== TCN1 – Transcobalamin-1, Sus scrofa ==

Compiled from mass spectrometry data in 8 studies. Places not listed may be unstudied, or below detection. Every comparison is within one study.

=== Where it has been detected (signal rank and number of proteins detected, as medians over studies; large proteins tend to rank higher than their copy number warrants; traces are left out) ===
  stomach pylorus [#78 of 3000 (1 study)]
  duodenum [#230 of 3500 (1 study)]
  ileal contents [#170 of 270 (1 study)]
  jejunum [#770 of 3500 (1 study)]
  stomach fundus [#650 of 2400 (1 study)]
  ileum [#770 of 3300 (1 study)]
  jejunum (Sus scrofa domesticus with Porcine epidemic diarrhea virus) [#660 of 1300 (1 study)]
  small intestine submucosa [#740 of 1300 (1 study)]
  airway leukocytes [#1200 of 2400 (1 study)]
  lung [#1700 of 4600 (1 study)]
  pancreatic ductal organoids [#3100 of 8300 (1 study)]

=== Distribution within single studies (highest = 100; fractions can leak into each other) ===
  jejunum 100, distal colon 51, proximal colon 49

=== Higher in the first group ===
  jejunum of 7-day-old piglets; PEDV infection vs uninfected control: 2.4-fold (n=7)
  lung biopsies of anaesthetised Yorkshire pigs; endpoint after lavage and harmful ventilation vs before injury: 7.4-fold (n=2)

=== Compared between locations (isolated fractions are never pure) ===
  gastrointestinal mucus of adult pig; jejunum vs proximal colon: 2-fold higher (n=3)